# Putative elongation factor (CTHT_0044210), Chaetomium thermophilum

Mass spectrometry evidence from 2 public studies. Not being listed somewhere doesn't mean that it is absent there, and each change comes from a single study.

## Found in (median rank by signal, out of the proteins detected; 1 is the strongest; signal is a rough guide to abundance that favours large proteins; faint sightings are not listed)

cultured cells	no. 3200 of 5000 (1 study)

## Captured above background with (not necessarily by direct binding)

SND3-TwinStrep/CCDC47-FLAG pull-down vs wild-type control pull-down — anti-FLAG pull-downs from Chaetomium thermophilum membranes — 2.2-fold (n=4)
SND3-TwinStrep/CCDC47-FLAG pull-down vs wild-type control pull-down, both in the ribosome-pellet fraction — ribosome-pellet fraction of anti-FLAG pull-downs from Chaetomium thermophilum membranes — 4.5-fold (n=4)